**Drosophila melanogaster Dbp21E2, DEAD box protein 21E2 [Q9VPT3]**

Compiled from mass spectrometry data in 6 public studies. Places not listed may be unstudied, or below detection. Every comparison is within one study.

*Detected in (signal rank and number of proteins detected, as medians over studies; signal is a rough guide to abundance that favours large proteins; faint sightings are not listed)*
• S2R+ cells — #2900 of 4200 (1 study)
• prepupa — #3900 of 6900 (1 study)
• larva — #3500 of 5000 (1 study)

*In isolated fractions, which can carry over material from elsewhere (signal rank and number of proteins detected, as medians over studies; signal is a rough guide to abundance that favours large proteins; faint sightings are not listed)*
• Kc167 cells, nucleus — #930 of 3600 (1 study)

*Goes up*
• dissected guts of adult male Drosophila melanogaster | P. entomophila infection (6 h) vs uninfected | 1.7-fold (n=5)
• dissected guts of adult male Drosophila melanogaster | P. entomophila infection (16 h) vs uninfected | 1.7-fold (n=5)

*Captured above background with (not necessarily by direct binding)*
• anti-protein A pull-downs from cryo-milled Drosophila melanogaster embryos | NTAP-Ph pull-down vs mock pull-down | 2.6-fold (n=3)
• oligo-dT polyA+ RNA pull-downs from Drosophila S2 cells | UV crosslinked vs non-crosslinked | 3.8-fold (n=3)